**Caenorhabditis elegans hrde-1 Argonaute protein hrde-1**

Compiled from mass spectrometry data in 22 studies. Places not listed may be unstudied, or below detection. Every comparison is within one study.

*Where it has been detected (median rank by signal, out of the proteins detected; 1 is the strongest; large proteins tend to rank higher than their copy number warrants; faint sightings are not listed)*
  gonad	no. 380 of 2500 (1 study)
  whole animal	no. 890 of 5000 (3 studies, 820 to 1100)
  young adult	no. 1100 of 5200 (2 studies, 470 to 1700)
  L4 larva	no. 1600 of 6000 (1 study)
  whole organism	no. 1300 of 4100 (6 studies, 1000 to 2400)
  whole body	no. 1700 of 5200 (6 studies, 1100 to 3000)
  dauer larva	no. 1500 of 3100 (1 study)
  adult worm	no. 1200 of 1900 (1 study)
  gravid adult	no. 1800 of 3400 (1 study)
  larva	no. 2000 of 3300 (1 study)

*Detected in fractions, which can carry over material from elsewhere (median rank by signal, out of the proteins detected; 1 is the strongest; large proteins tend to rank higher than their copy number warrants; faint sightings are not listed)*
  L4 larva, mitochondria	no. 1700 of 5900 (1 study)

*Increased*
  adult day 10 vs adult day 1, in single whole adult Caenorhabditis elegans worms: 1.8x (n=10)
  adult day 10 vs adult day 5, in single whole adult Caenorhabditis elegans worms: 2.3x (n=10)

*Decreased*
  day 6 vs day 0, wild type, in insoluble protein aggregates from Caenorhabditis elegans: 2.6x (n=3)
  day 5 vs day 1 of adulthood, wild type, in whole adult C. elegans worms: 1.9x (n=4)

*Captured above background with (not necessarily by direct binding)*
  UV-crosslinked vs non-crosslinked oligo(dT) capture, vhl-1(ok161) mutant, in oligo(dT) pull-downs from young adult vhl-1(ok161) mutant Caenorhabditis elegans worms: 21x (n=2)

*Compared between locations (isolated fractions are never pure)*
  gonad vs intestine, single-worm tissue, in Caenorhabditis elegans: quantified only in gonad, 1 worm (n=6)
  gonad vs intestine, tissue pooled from five worms, in Caenorhabditis elegans: 44x higher (n=4)